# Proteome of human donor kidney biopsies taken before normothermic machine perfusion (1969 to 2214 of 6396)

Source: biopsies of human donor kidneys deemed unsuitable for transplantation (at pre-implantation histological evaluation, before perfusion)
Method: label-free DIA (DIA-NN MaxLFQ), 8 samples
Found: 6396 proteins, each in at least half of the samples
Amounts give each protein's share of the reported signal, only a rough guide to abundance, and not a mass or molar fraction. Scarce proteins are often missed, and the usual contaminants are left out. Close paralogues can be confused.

1969. PSME3, Proteasome activator complex subunit 3 [P61289] | 87 ppm
1970. TLN2, Talin-2 [Q9Y4G6] | 87 ppm
1971. ADSL, Adenylosuccinate lyase [P30566] | 87 ppm
1972. MSI2, RNA-binding protein Musashi homolog 2 [Q96DH6] | 87 ppm
1973. SUGP1, SURP and G-patch domain-containing protein 1 [Q8IWZ8] | 87 ppm
1974. BAG6, Large proline-rich protein BAG6 [P46379] | 87 ppm
1975. WDR11, WD repeat-containing protein 11 [Q9BZH6] | 87 ppm
1976. CGN, Cingulin [Q9P2M7] | 87 ppm
1977. ENOSF1, Mitochondrial enolase superfamily member 1 [Q7L5Y1] | 87 ppm
1978. WASHC4, WASH complex subunit 4 [Q2M389] | 86 ppm
1979. WASHC5, WASH complex subunit 5 [Q12768] | 86 ppm
1980. GET4, Golgi to ER traffic protein 4 homolog [Q7L5D6] | 86 ppm
1981. TP53I3, Quinone oxidoreductase PIG3 [Q53FA7] | 86 ppm
1982. CD55, Complement decay-accelerating factor [P08174] | 86 ppm
1983. LAD1, Ladinin-1 [O00515] | 86 ppm
1984. FARSB, Phenylalanine--tRNA ligase beta subunit [Q9NSD9] | 86 ppm
1985. LUC7L2, Putative RNA-binding protein Luc7-like 2 [Q9Y383] | 86 ppm
1986. DNAJC3, DnaJ homolog subfamily C member 3 [Q13217] | 85 ppm
1987. ARSA, Arylsulfatase A [P15289] | 85 ppm
1988. NAE1, NEDD8-activating enzyme E1 regulatory subunit [Q13564] | 85 ppm
1989. SEPTIN8, Septin-8 [Q92599] | 85 ppm
1990. AKAP9, A-kinase anchor protein 9 [Q99996] | 85 ppm
1991. PAK4, Serine/threonine-protein kinase PAK 4 [O96013] | 85 ppm
1992. TANC2, Protein TANC2 [Q9HCD6] | 85 ppm
1993. COG1, Conserved oligomeric Golgi complex subunit 1 [Q8WTW3] | 85 ppm
1994. EMC2, ER membrane protein complex subunit 2 [Q15006] | 85 ppm
1995. ARHGEF1, Rho guanine nucleotide exchange factor 1 [Q92888] | 85 ppm
1996. TMEM65, Transmembrane protein 65 [Q6PI78] | 85 ppm
1997. AARS2, Alanine--tRNA ligase, mitochondrial [Q5JTZ9] | 85 ppm
1998. CD2AP, CD2-associated protein [Q9Y5K6] | 85 ppm
1999. GOLM1, Golgi membrane protein 1 [Q8NBJ4] | 85 ppm
2000. RAB4B, Ras-related protein Rab-4B [P61018] | 85 ppm
2001. CAVIN3, Caveolae-associated protein 3 [Q969G5] | 85 ppm
2002. YES1, Tyrosine-protein kinase Yes [P07947] | 84 ppm
2003. AZGP1, Zinc-alpha-2-glycoprotein [P25311] | 84 ppm
2004. WASHC2A, WASH complex subunit 2A [Q641Q2] | 84 ppm
2005. HNRNPA0, Heterogeneous nuclear ribonucleoprotein A0 [Q13151] | 84 ppm
2006. RALA, Ras-related protein Ral-A [P11233] | 84 ppm
2007. PPP2R5D, Serine/threonine-protein phosphatase 2A 56 kDa regulatory subunit delta isoform [Q14738] | 84 ppm
2008. EIF3D, Eukaryotic translation initiation factor 3 subunit D [O15371] | 84 ppm
2009. MTAP, S-methyl-5'-thioadenosine phosphorylase [Q13126] | 84 ppm
2010. DNAJB11, DnaJ homolog subfamily B member 11 [Q9UBS4] | 84 ppm
2011. LRP1, Prolow-density lipoprotein receptor-related protein 1 [Q07954] | 84 ppm
2012. MISP3, Uncharacterized protein MISP3 [Q96FF7] | 84 ppm
2013. PITHD1, PITH domain-containing protein 1 [Q9GZP4] | 84 ppm
2014. DHRS1, Dehydrogenase/reductase SDR family member 1 [Q96LJ7] | 84 ppm
2015. CSNK2A2, Casein kinase II subunit alpha' [P19784] | 84 ppm
2016. YIF1A, Protein YIF1A [O95070] | 84 ppm
2017. SRPRA, Signal recognition particle receptor subunit alpha [P08240] | 84 ppm
2018. CMTR1, Cap-specific mRNA (nucleoside-2'-O-)-methyltransferase 1 [Q8N1G2] | 84 ppm
2019. ATP13A1, Endoplasmic reticulum transmembrane helix translocase [Q9HD20] | 84 ppm
2020. UCHL1, Ubiquitin carboxyl-terminal hydrolase isozyme L1 [P09936] | 83 ppm
2021. C2CD2, C2 domain-containing protein 2 [Q9Y426] | 83 ppm
2022. SCYL2, SCY1-like protein 2 [Q6P3W7] | 83 ppm
2023. SMC3, Structural maintenance of chromosomes protein 3 [Q9UQE7] | 83 ppm
2024. NTN4, Netrin-4 [Q9HB63] | 83 ppm
2025. FMC1, Protein FMC1 homolog [Q96HJ9] | 83 ppm
2026. CTBP1, C-terminal-binding protein 1 [Q13363] | 83 ppm
2027. SEC31A, Protein transport protein Sec31A [O94979] | 83 ppm
2028. CORO7, Coronin-7 [P57737] | 83 ppm
2029. PKP4, Plakophilin-4 [Q99569] | 83 ppm
2030. NR2F2, COUP transcription factor 2 [P24468] | 83 ppm
2031. SLC25A46, Mitochondrial outer membrane protein SLC25A46 [Q96AG3] | 83 ppm
2032. RMDN3, Regulator of microtubule dynamics protein 3 [Q96TC7] | 83 ppm
2033. MTR, Methionine synthase [Q99707] | 82 ppm
2034. MFGE8, Lactadherin [Q08431] | 82 ppm
2035. RPS6KA1, Ribosomal protein S6 kinase alpha-1 [Q15418] | 82 ppm
2036. EFEMP1, EGF-containing fibulin-like extracellular matrix protein 1 [Q12805] | 82 ppm
2037. ADGRG1, Adhesion G-protein coupled receptor G1 [Q9Y653] | 82 ppm
2038. CDC42, Cell division control protein 42 homolog [P60953] | 82 ppm
2039. SMARCB1, SWI/SNF-related matrix-associated actin-dependent regulator of chromatin subfamily B member 1 [Q12824] | 82 ppm
2040. SNRNP40, U5 small nuclear ribonucleoprotein 40 kDa protein [Q96DI7] | 82 ppm
2041. COQ7, NADPH-dependent 3-demethoxyubiquinone 3-hydroxylase, mitochondrial [Q99807] | 82 ppm
2042. ARPC1A, Actin-related protein 2/3 complex subunit 1A [Q92747] | 82 ppm
2043. MTFP1, Mitochondrial fission process protein 1 [Q9UDX5] | 82 ppm
2044. MX1, Interferon-induced GTP-binding protein Mx1 [P20591] | 82 ppm
2045. STAU1, Double-stranded RNA-binding protein Staufen homolog 1 [O95793] | 82 ppm
2046. PLG, Plasminogen [P00747] | 82 ppm
2047. COMMD1, COMM domain-containing protein 1 [Q8N668] | 82 ppm
2048. PPAT, Amidophosphoribosyltransferase [Q06203] | 82 ppm
2049. PRKAB1, 5'-AMP-activated protein kinase subunit beta-1 [Q9Y478] | 81 ppm
2050. PITPNB, Phosphatidylinositol transfer protein beta isoform [P48739] | 81 ppm
2051. TMEM70, Transmembrane protein 70, mitochondrial [Q9BUB7] | 81 ppm
2052. DHTKD1, 2-oxoadipate dehydrogenase complex component E1 [Q96HY7] | 81 ppm
2053. TES, Testin [Q9UGI8] | 81 ppm
2054. EGFR, Epidermal growth factor receptor [P00533] | 81 ppm
2055. MYEF2, Myelin expression factor 2 [Q9P2K5] | 81 ppm
2056. MEMO1, Protein MEMO1 [Q9Y316] | 81 ppm
2057. EPS15L1, Epidermal growth factor receptor substrate 15-like 1 [Q9UBC2] | 81 ppm
2058. PLOD3, Multifunctional procollagen lysine hydroxylase and glycosyltransferase LH3 [O60568] | 80 ppm
2059. SLC25A20, Mitochondrial carnitine/acylcarnitine carrier protein [O43772] | 80 ppm
2060. HOOK1, Protein Hook homolog 1 [Q9UJC3] | 80 ppm
2061. C6, Complement component C6 [P13671] | 80 ppm
2062. SARS2, Serine--tRNA ligase, mitochondrial [Q9NP81] | 80 ppm
2063. SGTA, Small glutamine-rich tetratricopeptide repeat-containing protein alpha [O43765] | 80 ppm
2064. RBM4, RNA-binding protein 4 [Q9BWF3] | 80 ppm
2065. RAB2A, Ras-related protein Rab-2A [P61019] | 80 ppm
2066. PSMC4, 26S proteasome regulatory subunit 6B [P43686] | 80 ppm
2067. GMPPA, Mannose-1-phosphate guanylyltransferase regulatory subunit alpha [Q96IJ6] | 80 ppm
2068. DST, Dystonin [Q03001] | 80 ppm
2069. CEP290, Centrosomal protein of 290 kDa [O15078] | 80 ppm
2070. DHRS4L2, Dehydrogenase/reductase SDR family member 4-like 2 [Q6PKH6] | 80 ppm
2071. ANKFY1, Rabankyrin-5 [Q9P2R3] | 80 ppm
2072. NSFL1C, NSFL1 cofactor p47 [Q9UNZ2] | 80 ppm
2073. NUDCD1, NudC domain-containing protein 1 [Q96RS6] | 80 ppm
2074. DNAJC8, DnaJ homolog subfamily C member 8 [O75937] | 80 ppm
2075. MTIF2, Translation initiation factor IF-2, mitochondrial [P46199] | 80 ppm
2076. COQ5, 2-methoxy-6-polyprenyl-1,4-benzoquinol methylase, mitochondrial [Q5HYK3] | 80 ppm
2077. ABCB7, Iron-sulfur clusters transporter ABCB7, mitochondrial [O75027] | 80 ppm
2078. DBN1, Drebrin [Q16643] | 80 ppm
2079. DDX46, Probable ATP-dependent RNA helicase DDX46 [Q7L014] | 80 ppm
2080. SLK, STE20-like serine/threonine-protein kinase [Q9H2G2] | 80 ppm
2081. MYDGF, Myeloid-derived growth factor [Q969H8] | 79 ppm
2082. ADAM10, Disintegrin and metalloproteinase domain-containing protein 10 [O14672] | 79 ppm
2083. ERAP1, Endoplasmic reticulum aminopeptidase 1 [Q9NZ08] | 79 ppm
2084. FAM3C, Protein FAM3C [Q92520] | 79 ppm
2085. CTSC, Dipeptidyl peptidase 1 [P53634] | 79 ppm
2086. CDC42BPB, Serine/threonine-protein kinase MRCK beta [Q9Y5S2] | 79 ppm
2087. HSPH1, Heat shock protein 105 kDa [Q92598] | 79 ppm
2088. G3BP2, Ras GTPase-activating protein-binding protein 2 [Q9UN86] | 79 ppm
2089. CRYZL1, Quinone oxidoreductase-like protein 1 [O95825] | 78 ppm
2090. ABLIM1, Actin-binding LIM protein 1 [O14639] | 78 ppm
2091. ROCK2, Rho-associated protein kinase 2 [O75116] | 78 ppm
2092. NDUFB11, NADH dehydrogenase [ubiquinone] 1 beta subcomplex subunit 11, mitochondrial [Q9NX14] | 78 ppm
2093. COLGALT1, Procollagen galactosyltransferase 1 [Q8NBJ5] | 78 ppm
2094. NCEH1, Neutral cholesterol ester hydrolase 1 [Q6PIU2] | 78 ppm
2095. C8A, Complement component C8 alpha chain [P07357] | 78 ppm
2096. SPINT1, Kunitz-type protease inhibitor 1 [O43278] | 78 ppm
2097. SEPHS1, Selenide, water dikinase 1 [P49903] | 78 ppm
2098. FGGY, FGGY carbohydrate kinase domain-containing protein [Q96C11] | 78 ppm
2099. GULP1, PTB domain-containing engulfment adapter protein 1 [Q9UBP9] | 78 ppm
2100. P4HA1, Prolyl 4-hydroxylase subunit alpha-1 [P13674] | 78 ppm
2101. HLA-E, HLA class I histocompatibility antigen, alpha chain E [P13747] | 78 ppm
2102. NEXN, Nexilin [Q0ZGT2] | 78 ppm
2103. DHODH, Dihydroorotate dehydrogenase (quinone), mitochondrial [Q02127] | 78 ppm
2104. OGA, Protein O-GlcNAcase [O60502] | 78 ppm
2105. POGLUT3, Protein O-glucosyltransferase 3 [Q7Z4H8] | 77 ppm
2106. RTN4IP1, NAD(P)H oxidoreductase RTN4IP1, mitochondrial [Q8WWV3] | 77 ppm
2107. OSTC, Oligosaccharyltransferase complex subunit OSTC [Q9NRP0] | 77 ppm
2108. COL4A1, Collagen alpha-1(IV) chain [P02462] | 77 ppm
2109. PRCP, Lysosomal Pro-X carboxypeptidase [P42785] | 77 ppm
2110. ECM1, Extracellular matrix protein 1 [Q16610] | 77 ppm
2111. SLC5A9, Sodium/glucose cotransporter 4 [Q2M3M2] | 77 ppm
2112. TAPBPL, Tapasin-related protein [Q9BX59] | 77 ppm
2113. BAG3, BAG family molecular chaperone regulator 3 [O95817] | 77 ppm
2114. STK24, Serine/threonine-protein kinase 24 [Q9Y6E0] | 77 ppm
2115. SLC47A1, Multidrug and toxin extrusion protein 1 [Q96FL8] | 77 ppm
2116. PFDN6, Prefoldin subunit 6 [O15212] | 77 ppm
2117. PDAP1, 28 kDa heat- and acid-stable phosphoprotein [Q13442] | 77 ppm
2118. ITGB4, Integrin beta-4 [P16144] | 77 ppm
2119. TOP2B, DNA topoisomerase 2-beta [Q02880] | 77 ppm
2120. FARS2, Phenylalanine--tRNA ligase, mitochondrial [O95363] | 76 ppm
2121. FAAH, Fatty-acid amide hydrolase 1 [O00519] | 76 ppm
2122. EDC4, Enhancer of mRNA-decapping protein 4 [Q6P2E9] | 76 ppm
2123. SURF1, Surfeit locus protein 1 [Q15526] | 76 ppm
2124. ATG3, Ubiquitin-like-conjugating enzyme ATG3 [Q9NT62] | 76 ppm
2125. MAN2A1, Alpha-mannosidase 2 [Q16706] | 76 ppm
2126. C2CD5, C2 domain-containing protein 5 [Q86YS7] | 76 ppm
2127. RBM22, Pre-mRNA-splicing factor RBM22 [Q9NW64] | 76 ppm
2128. MVK, Mevalonate kinase [Q03426] | 76 ppm
2129. SNRPA1, U2 small nuclear ribonucleoprotein A' [P09661] | 76 ppm
2130. CTSS, Cathepsin S [P25774] | 76 ppm
2131. KDM2A, Lysine-specific demethylase 2A [Q9Y2K7] | 76 ppm
2132. LMOD1, Leiomodin-1 [P29536] | 76 ppm
2133. SLC39A14, Metal cation symporter ZIP14 [Q15043] | 76 ppm
2134. GLIPR2, Golgi-associated plant pathogenesis-related protein 1 [Q9H4G4] | 75 ppm
2135. WDR44, WD repeat-containing protein 44 [Q5JSH3] | 75 ppm
2136. ACY3, N-acyl-aromatic-L-amino acid amidohydrolase (carboxylate-forming) [Q96HD9] | 75 ppm
2137. SLC43A2, Large neutral amino acids transporter small subunit 4 [Q8N370] | 75 ppm
2138. AFMID, Kynurenine formamidase [Q63HM1] | 75 ppm
2139. SLC22A2, Solute carrier family 22 member 2 [O15244] | 75 ppm
2140. MRC2, C-type mannose receptor 2 [Q9UBG0] | 75 ppm
2141. MYO18A, Unconventional myosin-XVIIIa [Q92614] | 75 ppm
2142. RBM39, RNA-binding protein 39 [Q14498] | 75 ppm
2143. MRPL28, Large ribosomal subunit protein bL28m [Q13084] | 75 ppm
2144. A1BG, Alpha-1B-glycoprotein [P04217] | 75 ppm
2145. IFITM2, Interferon-induced transmembrane protein 2 [Q01629] | 75 ppm
2146. EIF3J, Eukaryotic translation initiation factor 3 subunit J [O75822] | 75 ppm
2147. PRPF6, Pre-mRNA-processing factor 6 [O94906] | 75 ppm
2148. NAT8, N-acetyltransferase 8 [Q9UHE5] | 75 ppm
2149. SLC22A8, Organic anion transporter 3 [Q8TCC7] | 75 ppm
2150. PACSIN3, Protein kinase C and casein kinase substrate in neurons protein 3 [Q9UKS6] | 75 ppm
2151. OPTN, Optineurin [Q96CV9] | 75 ppm
2152. RAB29, Ras-related protein Rab-7L1 [O14966] | 75 ppm
2153. PTK2, Focal adhesion kinase 1 [Q05397] | 74 ppm
2154. AGPS, Alkyldihydroxyacetonephosphate synthase, peroxisomal [O00116] | 74 ppm
2155. RBM12, RNA-binding protein 12 [Q9NTZ6] | 74 ppm
2156. HLA-F, HLA class I histocompatibility antigen, alpha chain F [P30511] | 74 ppm
2157. SFXN5, Sideroflexin-5 [Q8TD22] | 74 ppm
2158. PDXDC1, Pyridoxal-dependent decarboxylase domain-containing protein 1 [Q6P996] | 74 ppm
2159. BCKDK, Branched-chain alpha-ketoacid dehydrogenase kinase [O14874] | 74 ppm
2160. TMLHE, Trimethyllysine dioxygenase, mitochondrial [Q9NVH6] | 74 ppm
2161. GCA, Grancalcin [P28676] | 74 ppm
2162. MOXD1, DBH-like monooxygenase protein 1 [Q6UVY6] | 74 ppm
2163. GART, Trifunctional purine biosynthetic protein adenosine-3 [P22102] | 74 ppm
2164. MAPK1, Mitogen-activated protein kinase 1 [P28482] | 74 ppm
2165. EXOC7, Exocyst complex component 7 [Q9UPT5] | 74 ppm
2166. SUN2, SUN domain-containing protein 2 [Q9UH99] | 74 ppm
2167. AARSD1, Alanyl-tRNA editing protein Aarsd1 [Q9BTE6] | 74 ppm
2168. SELENOT, Thioredoxin reductase-like selenoprotein T [P62341] | 74 ppm
2169. CPA3, Mast cell carboxypeptidase A [P15088] | 74 ppm
2170. MRPL11, Large ribosomal subunit protein uL11m [Q9Y3B7] | 74 ppm
2171. TWF1, Twinfilin-1 [Q12792] | 74 ppm
2172. RELCH, RAB11-binding protein RELCH [Q9P260] | 74 ppm
2173. PAIP1, Polyadenylate-binding protein-interacting protein 1 [Q9H074] | 74 ppm
2174. PTPRO, Receptor-type tyrosine-protein phosphatase O [Q16827] | 74 ppm
2175. LMO7, LIM domain only protein 7 [Q8WWI1] | 74 ppm
2176. ANO10, Anoctamin-10 [Q9NW15] | 74 ppm
2177. ZNF326, DBIRD complex subunit ZNF326 [Q5BKZ1] | 74 ppm
2178. LGALS8, Galectin-8 [O00214] | 74 ppm
2179. PPFIBP2, Liprin-beta-2 [Q8ND30] | 74 ppm
2180. STAM2, Signal transducing adapter molecule 2 [O75886] | 74 ppm
2181. HDHD2, Haloacid dehalogenase-like hydrolase domain-containing protein 2 [Q9H0R4] | 74 ppm
2182. EPN1, Epsin-1 [Q9Y6I3] | 74 ppm
2183. HSDL1, Inactive hydroxysteroid dehydrogenase-like protein 1 [Q3SXM5] | 73 ppm
2184. RANGAP1, Ran GTPase-activating protein 1 [P46060] | 73 ppm
2185. PDCD10, Programmed cell death protein 10 [Q9BUL8] | 73 ppm
2186. NAPG, Gamma-soluble NSF attachment protein [Q99747] | 73 ppm
2187. RAB8B, Ras-related protein Rab-8B [Q92930] | 73 ppm
2188. ADI1, Acireductone dioxygenase [Q9BV57] | 73 ppm
2189. SH3GLB2, Endophilin-B2 [Q9NR46] | 73 ppm
2190. MMAB, Corrinoid adenosyltransferase MMAB [Q96EY8] | 73 ppm
2191. PLBD2, Putative phospholipase B-like 2 [Q8NHP8] | 73 ppm
2192. RBM10, RNA-binding protein 10 [P98175] | 73 ppm
2193. SPATS2L, SPATS2-like protein [Q9NUQ6] | 73 ppm
2194. LIPA, Lysosomal acid lipase/cholesteryl ester hydrolase [P38571] | 73 ppm
2195. FN3KRP, Ketosamine-3-kinase [Q9HA64] | 73 ppm
2196. PSPH, Phosphoserine phosphatase [P78330] | 73 ppm
2197. REXO2, Oligoribonuclease, mitochondrial [Q9Y3B8] | 73 ppm
2198. MECR, Enoyl-[acyl-carrier-protein] reductase, mitochondrial [Q9BV79] | 73 ppm
2199. USP7, Ubiquitin carboxyl-terminal hydrolase 7 [Q93009] | 73 ppm
2200. CXCL14, C-X-C motif chemokine 14 [O95715] | 73 ppm
2201. LARP4, La-related protein 4 [Q71RC2] | 73 ppm
2202. SDR39U1, Epimerase family protein SDR39U1 [Q9NRG7] | 73 ppm
2203. RPL37A, Large ribosomal subunit protein eL43 [P61513] | 73 ppm
2204. GIGYF2, GRB10-interacting GYF protein 2 [Q6Y7W6] | 73 ppm
2205. PEF1, Peflin [Q9UBV8] | 73 ppm
2206. METTL9, Protein-L-histidine N-pros-methyltransferase [Q9H1A3] | 73 ppm
2207. HSP90AA5P, Putative heat shock protein HSP 90-alpha A5 [Q58FG0] | 73 ppm, found in 4 of 8
2208. ECPAS, Proteasome adapter and scaffold protein ECM29 [Q5VYK3] | 73 ppm
2209. CERT1, Ceramide transfer protein [Q9Y5P4] | 73 ppm
2210. ACMSD, 2-amino-3-carboxymuconate-6-semialdehyde decarboxylase [Q8TDX5] | 73 ppm
2211. NDUFAF4, NADH dehydrogenase [ubiquinone] 1 alpha subcomplex assembly factor 4 [Q9P032] | 73 ppm
2212. UBXN4, UBX domain-containing protein 4 [Q92575] | 72 ppm
2213. TM9SF4, Transmembrane 9 superfamily member 4 [Q92544] | 72 ppm
2214. TBRG4, FAST kinase domain-containing protein 4 [Q969Z0] | 72 ppm